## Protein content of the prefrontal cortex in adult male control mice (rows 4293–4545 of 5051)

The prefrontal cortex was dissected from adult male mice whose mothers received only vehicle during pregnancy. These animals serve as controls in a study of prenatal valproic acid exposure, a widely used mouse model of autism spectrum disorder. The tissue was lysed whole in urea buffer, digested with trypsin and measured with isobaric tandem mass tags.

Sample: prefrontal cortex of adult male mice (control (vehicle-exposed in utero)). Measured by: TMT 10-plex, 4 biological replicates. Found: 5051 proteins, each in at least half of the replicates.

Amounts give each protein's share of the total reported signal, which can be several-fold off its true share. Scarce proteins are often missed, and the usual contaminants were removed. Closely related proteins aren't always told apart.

- Rbm26, RNA-binding protein 26 [Q6NZN0]; 18 ppm
- Mrps28, Small ribosomal subunit protein bS1m [Q9CY16]; 18 ppm
- Pycr2, Pyrroline-5-carboxylate reductase 2 [Q922Q4]; 18 ppm
- Agtpbp1, Cytosolic carboxypeptidase 1 [Q641K1]; 18 ppm
- Rint1, RAD50-interacting protein 1 [Q8BZ36]; 18 ppm
- Cdk5r1, Cyclin-dependent kinase 5 activator 1 [P61809]; 18 ppm
- Ubac1, Ubiquitin-associated domain-containing protein 1 [Q8VDI7]; 18 ppm
- Pls1, Plastin-1 [Q3V0K9]; 18 ppm
- Gfer, FAD-linked sulfhydryl oxidase ALR [P56213]; 18 ppm
- Cdc26, Anaphase-promoting complex subunit CDC26 [Q99JP4]; 18 ppm
- Kif21b, Kinesin-like protein KIF21B [Q9QXL1]; 18 ppm
- Usp35, Ubiquitin-specific peptidase 35 [M0QWN7]; 18 ppm
- Gabrd, Gamma-aminobutyric acid receptor subunit delta [P22933]; 18 ppm
- Coro6, Coronin-6 [Q920M5]; 18 ppm
- Xpo6, Exportin-6 [Q924Z6]; 18 ppm
- Lsm12, Protein LSM12 [Q9D0R8]; 18 ppm
- Adra2a, Alpha-2A adrenergic receptor [Q01338]; 18 ppm
- Kcna4, Potassium voltage-gated channel subfamily A member 4 [Q61423]; 18 ppm
- Ralb, Ras-related protein Ral-B [Q9JIW9]; 18 ppm
- Stau2, Double-stranded RNA-binding protein Staufen homolog 2 [Q8CJ67]; 18 ppm
- Serpinb9, Leukocyte elastase inhibitor [O08797]; 18 ppm
- Dnlz, DNL-type zinc finger protein [Q9D113]; 18 ppm
- Mad1l1, Mitotic spindle assembly checkpoint protein MAD1 [Q9WTX8]; 18 ppm
- Pip4p2, Type 2 phosphatidylinositol 4,5-bisphosphate 4-phosphatase [Q9CZX7]; 18 ppm
- Tbc1d19, TBC1 domain family, member 19 [Q8VDV7]; 18 ppm
- Tmpo, Lamina-associated polypeptide 2, isoforms alpha/zeta [Q61033]; 18 ppm
- Mydgf, Myeloid-derived growth factor [Q9CPT4]; 18 ppm
- Crlf3, Cytokine receptor-like factor 3 [Q9Z2L7]; 18 ppm
- Gabrb1, Gamma-aminobutyric acid receptor subunit beta-1 [P50571]; 18 ppm
- Tmcc2, Transmembrane and coiled-coil domains protein 2 [Q80W04]; 18 ppm
- Coq6, Ubiquinone biosynthesis monooxygenase COQ6, mitochondrial [Q8R1S0]; 18 ppm
- Mrpl46, Large ribosomal subunit protein mL46 [Q9EQI8]; 18 ppm
- Dapk1, Death-associated protein kinase 1 [Q80YE7]; 18 ppm
- Lpar1, Lysophosphatidic acid receptor 1 [P61793]; 18 ppm
- Becn1, Beclin-1 [O88597]; 18 ppm
- Mfsd4a, Major facilitator superfamily domain-containing protein 4A [Q6PDC8]; 18 ppm
- Mrpl48, Large ribosomal subunit protein mL48 [Q8JZS9]; 18 ppm
- Ptprn, Receptor-type tyrosine-protein phosphatase-like N [Q60673]; 18 ppm
- Sars2, Serine--tRNA ligase, mitochondrial [Q9JJL8]; 18 ppm
- Custos, Protein CUSTOS [Q3UY34]; 18 ppm
- Ap1s2, AP-1 complex subunit sigma-2 [Q9DB50]; 18 ppm
- Skic2, Superkiller complex protein 2 [Q6NZR5]; 18 ppm
- Pbxip1, Pre-B-cell leukemia transcription factor-interacting protein 1 [Q3TVI8]; 18 ppm
- Cth, Cystathionine gamma-lyase [Q8VCN5]; 18 ppm
- Npy, Pro-neuropeptide Y [P57774]; 18 ppm
- Ppp4c, Serine/threonine-protein phosphatase 4 catalytic subunit [P97470]; 18 ppm
- Lrrc49, Leucine-rich repeat-containing protein 49 [Q91YK0]; 18 ppm
- Pdcd4, Programmed cell death protein 4 [Q61823]; 18 ppm
- Ube2q1, Ubiquitin-conjugating enzyme E2 Q1 [Q7TSS2]; 18 ppm
- Vps37a, Vacuolar protein sorting-associated protein 37A [Q8CHS8]; 18 ppm
- Prkag2, 5'-AMP-activated protein kinase subunit gamma-2 [Q91WG5]; 18 ppm
- Grk3, G protein-coupled receptor kinase 3 [Q3UYH7]; 18 ppm
- Zmynd8, Zinc finger, MYND-type-containing 8 [A2A484]; 18 ppm
- C1qa, Complement C1q subcomponent subunit A [P98086]; 17 ppm
- Npc2, NPC intracellular cholesterol transporter 2 [Q9Z0J0]; 17 ppm
- Phlpp2, PH domain leucine-rich repeat-containing protein phosphatase 2 [Q8BXA7]; 17 ppm
- Irf3, Interferon regulatory factor 3 [P70671]; 17 ppm
- Skic3, Superkiller complex protein 3 [F8VPK0]; 17 ppm
- Gpatch11, G patch domain-containing protein 11 [Q3UFS4]; 17 ppm
- Nhsl1, NHS-like protein 1 [Q8CAF4]; 17 ppm
- Aagab, Alpha- and gamma-adaptin-binding protein p34 [Q8R2R3]; 17 ppm
- Dpcd, Protein DPCD [Q8BPA8]; 17 ppm
- Rab40c, Ras-related protein Rab-40C [Q8VHQ4]; 17 ppm
- Dhdh, Trans-1,2-dihydrobenzene-1,2-diol dehydrogenase [Q9DBB8]; 17 ppm
- Stmn4, Stathmin-4 [P63042]; 17 ppm
- Ddx25, ATP-dependent RNA helicase DDX25 [Q9QY15]; 17 ppm
- Pum1, Pumilio homolog 1 [Q80U78]; 17 ppm
- Ctdp1, RNA polymerase II subunit A C-terminal domain phosphatase [Q7TSG2]; 17 ppm
- Golga5, Golgin subfamily A member 5 [Q9QYE6]; 17 ppm
- Pmvk, Phosphomevalonate kinase [Q9D1G2]; 17 ppm
- Cbl, E3 ubiquitin-protein ligase CBL [P22682]; 17 ppm
- Cnot9, CCR4-NOT transcription complex subunit 9 [Q9JKY0]; 17 ppm
- Ift25, Intraflagellar transport protein 25 homolog [Q9D6H2]; 17 ppm
- Tmeff2, Tomoregulin-2 [Q9QYM9]; 17 ppm
- Slc25a19, Mitochondrial thiamine pyrophosphate carrier [Q9DAM5]; 17 ppm
- B630019K06Rik, RIKEN cDNA B630019K06 gene [Q7TNS5]; 17 ppm
- Prpf40a, Pre-mRNA-processing factor 40 homolog A [Q9R1C7]; 17 ppm
- Rrp1, Ribosomal RNA processing protein 1 homolog A [P56183]; 17 ppm
- Ntng2, Netrin-G2 [Q8R4F1]; 17 ppm
- Nfia/Nfix, Nuclear factor 1 A-type [Q02780]; 17 ppm
- Snrpe, Small nuclear ribonucleoprotein E [P62305]; 17 ppm
- Fggy, FGGY carbohydrate kinase domain-containing protein [A2AJL3]; 17 ppm
- Pnkp, Bifunctional polynucleotide phosphatase/kinase [Q9JLV6]; 17 ppm
- Timm8b, Mitochondrial import inner membrane translocase subunit Tim8 B [P62077]; 17 ppm
- Gorasp1, Golgi reassembly-stacking protein 1 [Q91X51]; 17 ppm
- Rusf1, RUS family member 1 [Q91W34]; 17 ppm
- Kndc1, Kinase non-catalytic C-lobe domain-containing protein 1 [Q0KK55]; 17 ppm
- Tmed5, Transmembrane emp24 domain-containing protein 5 [Q9CXE7]; 17 ppm
- Ccz1, Vacuolar fusion protein CCZ1 homolog [Q8C1Y8]; 17 ppm
- Mcee, Methylmalonyl-CoA epimerase, mitochondrial [Q9D1I5]; 17 ppm
- Rbp1, Retinol-binding protein 1 [Q00915]; 17 ppm
- Cd82, CD82 antigen [P40237]; 17 ppm
- Mrps23, Small ribosomal subunit protein mS23 [Q8VE22]; 17 ppm
- Itpk1, Inositol-tetrakisphosphate 1-kinase [Q8BYN3]; 17 ppm
- Gprc5b, G-protein coupled receptor family C group 5 member B [Q923Z0]; 17 ppm
- Mkln1, Muskelin [O89050]; 16 ppm
- Phactr3, Phosphatase and actin regulator 3 [Q8BYK5]; 16 ppm
- Tpp1, Tripeptidyl-peptidase 1 [O89023]; 16 ppm
- Emc4, ER membrane protein complex subunit 4 [Q9CZX9]; 16 ppm
- Gab2, GRB2-associated-binding protein 2 [Q9Z1S8]; 16 ppm
- Dhrs13, Dehydrogenase/reductase SDR family member 13 [Q5SS80]; 16 ppm
- Bgn, Biglycan [P28653]; 16 ppm
- Pla2g6, 85/88 kDa calcium-independent phospholipase A2 [P97819]; 16 ppm
- Grm4, Metabotropic glutamate receptor 4 [Q68EF4]; 16 ppm
- Sez6, Seizure protein 6 [Q7TSK2]; 16 ppm
- Rundc3b, RUN domain-containing protein 3B [Q6PDC0]; 16 ppm
- Nudt16, U8 snoRNA-decapping enzyme [Q6P3D0]; 16 ppm
- Gatc, Glutamyl-tRNA(Gln) amidotransferase subunit C, mitochondrial [Q8CBY0]; 16 ppm
- Zdhhc5, Palmitoyltransferase ZDHHC5 [Q8VDZ4]; 16 ppm
- Sec63, Translocation protein SEC63 homolog [Q8VHE0]; 16 ppm
- Lyst, Lysosomal-trafficking regulator [P97412]; 16 ppm
- Fam20b, Glycosaminoglycan xylosylkinase [Q8VCS3]; 16 ppm
- Uxs1, UDP-glucuronic acid decarboxylase 1 [Q91XL3]; 16 ppm
- Mrpl23, Large ribosomal subunit protein uL23m [O35972]; 16 ppm
- Rab36, Ras-related protein Rab-36 [Q8CAM5]; 16 ppm
- Cdk11b, Cyclin-dependent kinase 11B [P24788]; 16 ppm
- Ubl3, Ubiquitin-like protein 3 [Q9Z2M6]; 16 ppm
- Ldah, Lipid droplet-associated hydrolase [Q8BVA5]; 16 ppm
- Rbm6, RNA-binding motif protein 6 [S4R1W5]; 16 ppm
- Ptcd3, Small ribosomal subunit protein mS39 [Q14C51]; 16 ppm
- Lrrc20, Leucine-rich repeat-containing protein 20 [Q8CI70]; 16 ppm
- Ube2r2, Ubiquitin-conjugating enzyme E2 R2 [Q6ZWZ2]; 16 ppm
- Mrpl28, Large ribosomal subunit protein bL28m [Q9D1B9]; 16 ppm
- Tbcel, Tubulin-specific chaperone cofactor E-like protein [Q8C5W3]; 16 ppm
- Sdf2, Stromal cell-derived factor 2 [Q9DCT5]; 16 ppm
- Timmdc1, Complex I assembly factor TIMMDC1, mitochondrial [Q8BUY5]; 16 ppm
- Hcn3, Potassium/sodium hyperpolarization-activated cyclic nucleotide-gated channel 3 [O88705]; 16 ppm
- Pogz, Pogo transposable element with ZNF domain [Q8BZH4]; 16 ppm
- Penk, Proenkephalin-A [P22005]; 16 ppm
- Etnk1, Ethanolamine kinase 1 [Q9D4V0]; 16 ppm
- Peak1, Inactive tyrosine-protein kinase PEAK1 [Q69Z38]; 16 ppm
- Pex11b, Peroxisomal membrane protein 11B [Q9Z210]; 16 ppm
- Gtf2f1, General transcription factor IIF subunit 1 [Q3THK3]; 16 ppm
- Aass, Alpha-aminoadipic semialdehyde synthase, mitochondrial [Q99K67]; 16 ppm
- Dennd6b, Protein DENND6B [Q9D9V7]; 16 ppm
- Kcnab1, Voltage-gated potassium channel subunit beta-1 [P63143]; 16 ppm
- Cdh9, Cadherin-9 [P70407]; 16 ppm
- Lyrm9, LYR motif-containing protein 9 [Q3UN90]; 16 ppm
- Clcc1, Chloride channel CLIC-like protein 1 [Q99LI2]; 16 ppm
- Serinc5, Serine incorporator 5 [Q8BHJ6]; 16 ppm
- Sv2c, Synaptic vesicle glycoprotein 2C [Q69ZS6]; 16 ppm
- Sh3bp1, SH3 domain-binding protein 1 [P55194]; 16 ppm
- Fam171a1, Family with sequence similarity 171, member A1 [A2ATK9]; 16 ppm
- Tha1, L-threonine aldolase [Q6XPS7]; 16 ppm
- Sike1, Suppressor of IKBKE 1 [Q9CPR7]; 16 ppm
- Nectin3, Nectin-3 [Q9JLB9]; 16 ppm
- Pla2g15, Lysosomal phospholipase A and acyltransferase [Q8VEB4]; 16 ppm
- Plekho1, Pleckstrin homology domain-containing family O member 1 [Q9JIY0]; 16 ppm
- Ecsit, Evolutionarily conserved signaling intermediate in Toll pathway, mitochondrial [Q9QZH6]; 16 ppm
- Specc1l, Cytospin-A [Q2KN98]; 16 ppm
- Ankle2, Ankyrin repeat and LEM domain-containing protein 2 [Q6P1H6]; 16 ppm
- Ppp3cc, Serine/threonine-protein phosphatase 2B catalytic subunit gamma isoform [P48455]; 16 ppm
- Spats2l, SPATS2-like protein [Q91WJ7]; 16 ppm
- Sod3, Extracellular superoxide dismutase [Cu-Zn] [O09164]; 16 ppm
- Hlcs, Biotin--protein ligase [Q920N2]; 16 ppm
- Sobp, Sine oculis-binding protein homolog [Q0P5V2]; 16 ppm
- Atg12, Ubiquitin-like protein ATG12 [Q9CQY1]; 16 ppm
- Rprd1b, Regulation of nuclear pre-mRNA domain-containing protein 1B [Q9CSU0]; 15 ppm
- Glrx5, Glutaredoxin-related protein 5, mitochondrial [Q80Y14]; 15 ppm
- Col6a2, Collagen alpha-2(VI) chain [Q02788]; 15 ppm
- Cox14, Cytochrome c oxidase assembly protein COX14 [Q8BH51]; 15 ppm
- Pofut2, GDP-fucose protein O-fucosyltransferase 2 [Q8VHI3]; 15 ppm
- Ptdss2, Phosphatidylserine synthase 2 [Q9Z1X2]; 15 ppm
- Chmp1b1, Charged multivesicular body protein 1B1 [Q99LU0]; 15 ppm
- Sytl2, Synaptotagmin-like protein 2 [Q99N50]; 15 ppm
- Commd6, COMM domain-containing protein 6 [Q3V4B5]; 15 ppm
- Cd151, CD151 antigen [O35566]; 15 ppm
- Anapc2, Anaphase-promoting complex subunit 2 [Q8BZQ7]; 15 ppm
- Coq7, NADPH-dependent 3-demethoxyubiquinone 3-hydroxylase, mitochondrial [P97478]; 15 ppm
- Tf, Serotransferrin [Q921I1]; 15 ppm
- Nop16, Nucleolar protein 16 [Q9CPT5]; 15 ppm
- L3hypdh, Trans-L-3-hydroxyproline dehydratase [Q9CXA2]; 15 ppm
- Rtn4ip1, NAD(P)H oxidoreductase RTN4IP1, mitochondrial [Q924D0]; 15 ppm
- Ppp1r37, Protein phosphatase 1 regulatory subunit 37 [Q8BKR5]; 15 ppm
- Cyth1, Cytohesin-1 [Q9QX11]; 15 ppm
- Cdc73, Parafibromin [Q8JZM7]; 15 ppm
- Baz1b, Tyrosine-protein kinase BAZ1B [Q9Z277]; 15 ppm
- Cab39l, Calcium-binding protein 39-like [Q9DB16]; 15 ppm
- Tub/Tulp1, Tubby protein [P50586]; 15 ppm
- Dut, Deoxyuridine 5'-triphosphate nucleotidohydrolase [Q9CQ43]; 15 ppm
- Cdh6, Cadherin-6 [P97326]; 15 ppm
- Gab1, GRB2-associated-binding protein 1 [Q9QYY0]; 15 ppm
- Plcxd3, PI-PLC X domain-containing protein 3 [Q8BLJ3]; 15 ppm
- Evi5, Ecotropic viral integration site 5 protein [P97366]; 15 ppm
- Selenow, Selenoprotein W [P63300]; 15 ppm
- Apip, Methylthioribulose-1-phosphate dehydratase [Q9WVQ5]; 15 ppm
- Gtf2f2, General transcription factor IIF subunit 2 [Q8R0A0]; 15 ppm
- Emc6, ER membrane protein complex subunit 6 [Q9CQW0]; 15 ppm
- Kyat1, Kynurenine--oxoglutarate transaminase 1 [Q8BTY1]; 15 ppm
- Trmt112, Multifunctional methyltransferase subunit TRM112-like protein [Q9DCG9]; 15 ppm
- Smarcal1, SWI/SNF-related matrix-associated actin-dependent regulator of chromatin subfamily A-like protein 1 [Q8BJL0]; 15 ppm
- Agpat5, 1-acyl-sn-glycerol-3-phosphate acyltransferase epsilon [Q9D1E8]; 15 ppm
- Desi1, Desumoylating isopeptidase 1 [Q9CQT7]; 15 ppm
- Oxsm, 3-oxoacyl-[acyl-carrier-protein] synthase, mitochondrial [Q9D404]; 15 ppm
- Mipep, Mitochondrial intermediate peptidase [A6H611]; 15 ppm
- Ufsp2, Ufm1-specific protease 2 [Q99K23]; 15 ppm
- P4htm, Transmembrane prolyl 4-hydroxylase [Q8BG58]; 15 ppm
- Dusp28, Dual specificity phosphatase 28 [Q8BTR5]; 15 ppm
- Nr2f2/Nr2f1/Nr2f6, COUP transcription factor 2 [P43135]; 15 ppm
- Atg4c, Cysteine protease ATG4C [Q811C2]; 15 ppm
- Spred3, Sprouty-related, EVH1 domain-containing protein 3 [Q6P6N5]; 15 ppm
- Vasp, Vasodilator-stimulated phosphoprotein [P70460]; 15 ppm
- Rasgrp2, RAS guanyl-releasing protein 2 [Q9QUG9]; 15 ppm
- Yme1l1, ATP-dependent zinc metalloprotease YME1L1 [O88967]; 15 ppm
- Unc45a, Protein unc-45 homolog A [Q99KD5]; 15 ppm
- Sphk2, Sphingosine kinase 2 [Q9JIA7]; 15 ppm
- Brcc3, Lys-63-specific deubiquitinase BRCC36 [P46737]; 15 ppm
- Prr7, Proline-rich protein 7 [Q3V0I2]; 15 ppm
- Naprt, Nicotinate phosphoribosyltransferase [Q8CC86]; 15 ppm
- B4galnt1, Beta-1,4 N-acetylgalactosaminyltransferase 1 [Q09200]; 15 ppm
- Htatsf1, 17S U2 SnRNP complex component HTATSF1 [Q8BGC0]; 15 ppm
- Dhps, Deoxyhypusine synthase [Q3TXU5]; 15 ppm
- Nubp1, Cytosolic Fe-S cluster assembly factor NUBP1 [Q9R060]; 15 ppm
- Sorcs1, VPS10 domain-containing receptor SorCS1 [Q9JLC4]; 15 ppm
- Pllp, Plasmolipin [Q9DCU2]; 15 ppm
- Celf3, CUGBP Elav-like family member 3 [Q8CIN6]; 15 ppm
- Tmem214, Transmembrane protein 214 [Q8BM55]; 15 ppm
- Cers2, Ceramide synthase 2 [Q924Z4]; 14 ppm
- Taco1, Translational activator of cytochrome c oxidase 1 [Q8K0Z7]; 14 ppm
- Fads2, Acyl-CoA 6-desaturase [Q9Z0R9]; 14 ppm
- Polr2b, DNA-directed RNA polymerase II subunit RPB2 [Q8CFI7]; 14 ppm
- Larp7, La-related protein 7 [Q05CL8]; 14 ppm
- Abtb3/Abtb2, Ankyrin repeat- and BTB/POZ domain-containing protein 3 [Q6GQW0]; 14 ppm
- Sorcs3, VPS10 domain-containing receptor SorCS3 [Q8VI51]; 14 ppm
- Papss2, Bifunctional 3'-phosphoadenosine 5'-phosphosulfate synthase 2 [O88428]; 14 ppm
- Ip6k1, Inositol hexakisphosphate kinase 1 [Q6PD10]; 14 ppm
- Utrn, Utrophin [E9Q6R7]; 14 ppm
- Mrpl1, Large ribosomal subunit protein uL1m [Q99N96]; 14 ppm
- Psmd10, 26S proteasome non-ATPase regulatory subunit 10 [Q9Z2X2]; 14 ppm
- Pianp, PILR alpha-associated neural protein [Q6P1B3]; 14 ppm
- Rsl1d1, Ribosomal L1 domain-containing protein 1 [Q8BVY0]; 14 ppm
- Cog3, Conserved oligomeric Golgi complex subunit 3 [Q8CI04]; 14 ppm
- Gid8, Glucose-induced degradation protein 8 homolog [Q9D7M1]; 14 ppm
- Bcl7a/Bcl7b/Bcl7c, B-cell CLL/lymphoma 7 protein family member A [Q9CXE2]; 14 ppm
- Pde8b, High affinity cAMP-specific and IBMX-insensitive 3',5'-cyclic phosphodiesterase 8B [E9Q4S1]; 14 ppm
- Dennd11, DENN domain-containing protein 11 [Q3UHG7]; 14 ppm
- Gm16286, MCG141091, isoform CRA_a [Q9CQX6]; 14 ppm
- Irs2, Insulin receptor substrate 2 [P81122]; 14 ppm
- Lpcat1, Lysophosphatidylcholine acyltransferase 1 [Q3TFD2]; 14 ppm
- Gramd4, GRAM domain-containing protein 4 [Q8CB44]; 14 ppm
- Ppp1r16b, Protein phosphatase 1 regulatory inhibitor subunit 16B [Q8VHQ3]; 14 ppm
- Ppp4r3a, Serine/threonine-protein phosphatase 4 regulatory subunit 3A [Q6P2K6]; 14 ppm
- Pex19, Peroxisomal biogenesis factor 19 [Q8VCI5]; 14 ppm
- Clcn7, H(+)/Cl(-) exchange transporter 7 [O70496]; 14 ppm
- Cdh4, Cadherin-4 [P39038]; 14 ppm
- Sts, Steryl-sulfatase [P50427]; 14 ppm
- Kng1, Kininogen-1 [O08677]; 14 ppm
- Pacs2, Phosphofurin acidic cluster sorting protein 2 [Q3V3Q7]; 14 ppm
- Rbck1, RanBP-type and C3HC4-type zinc finger-containing protein 1 [Q9WUB0]; 14 ppm
- Necap2, Adaptin ear-binding coat-associated protein 2 [Q9D1J1]; 14 ppm
- Ap3m1, AP-3 complex subunit mu-1 [Q9JKC8]; 14 ppm
- Smg1, Serine/threonine-protein kinase SMG1 [Q8BKX6]; 14 ppm
- Vars2, Valine--tRNA ligase, mitochondrial [Q3U2A8]; 14 ppm